LPC O-20:3

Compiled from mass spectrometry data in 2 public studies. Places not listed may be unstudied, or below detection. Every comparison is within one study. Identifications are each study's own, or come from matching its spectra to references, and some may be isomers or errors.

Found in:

brain organoids (Homo sapiens) | 1 study
bone marrow-derived macrophages (Mus musculus) | 1 study

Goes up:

PTEN and TP53 knockout vs wild type, both 1 month old — human iPSC-derived brain organoids — 2.8× (n=5)

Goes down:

LPS plus IFNγ vs untreated — bone marrow-derived macrophages from mice — 5.9× (n=4)